Caenorhabditis elegans rnr-1 (Ribonucleoside-diphosphate reductase large subunit)

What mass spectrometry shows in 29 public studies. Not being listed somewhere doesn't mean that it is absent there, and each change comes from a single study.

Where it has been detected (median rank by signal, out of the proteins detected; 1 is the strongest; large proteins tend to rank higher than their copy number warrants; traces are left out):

embryo; rank 170 of 1900 (1 study)
whole animal; rank 680 of 4700 (4 studies, 560 to 980)
gravid adult; rank 600 of 3400 (1 study)
young adult; rank 740 of 5200 (2 studies, 440 to 1000)
whole organism; rank 760 of 4100 (6 studies, 660 to 1200)
larva; rank 860 of 3300 (1 study)
whole body; rank 1100 of 5100 (9 studies, middle half 710 to 1300)
gonad; rank 810 of 2500 (1 study)
germline; rank 450 of 720 (1 study)
whole worm; rank 880 of 1400 (1 study)
L4 larva; rank 1900 of 6000 (1 study)

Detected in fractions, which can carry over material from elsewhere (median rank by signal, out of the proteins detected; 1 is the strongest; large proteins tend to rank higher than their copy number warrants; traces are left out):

whole animal, insoluble fraction; rank 330 of 3900 (1 study)
whole animal, polysomes; rank 600 of 2900 (1 study)

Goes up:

L3 larvae (exiting dauer) vs dauer larvae, in whole daf-2(e1370) mutant Caenorhabditis elegans larvae: 20x (n=3)
day 6 vs day 0, wild type, in insoluble protein aggregates from Caenorhabditis elegans: 1.9x (n=3)
added Sip1 vs no added chaperone, in insoluble fraction of lysate from non-synchronized hsp-17 deletion Caenorhabditis elegans heated at 37 °C: 1.9x (n=4)
day 15 vs day 1 of adulthood, wild type, in whole adult C. elegans worms: 2x (n=4)
adult day 12 vs adult day 2, both control RNAi, in whole adult Caenorhabditis elegans worms fed E. coli HT115: 1.8x (n=5)
200 µg/mL silica nanoparticles vs water mock control, in whole 4-day-old adult Caenorhabditis elegans EG1285 unc-47p::GFP GABAergic reporter worms: 1.7x (n=6)
cisplatin (300 ug/ml, 6 h) vs untreated, in 1-day-old adult Caenorhabditis elegans wild-type worms: 1.3x (n=4)
cisplatin (300 ug/ml, 6 h) vs untreated, in sek-1 mutants, in 1-day-old adult Caenorhabditis elegans sek-1 mutant worms: 1.6x (n=4)

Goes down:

GCN1 mutant vs wild type, young, in polysome fraction of Caenorhabditis elegans: 1.6x (n=3)
added Sip1 vs no added chaperone, in soluble fraction of lysate from non-synchronized hsp-17 deletion Caenorhabditis elegans heated at 37 °C: 2.1x (n=4)
rpn-6 RNAi vs empty vector RNAi, in whole day 5 adult Caenorhabditis elegans worms: quantified only in Vector RNAi (n=3)

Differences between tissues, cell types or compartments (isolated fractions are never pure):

gonad vs intestine, tissue pooled from five worms, in Caenorhabditis elegans: 5.7x higher (n=4)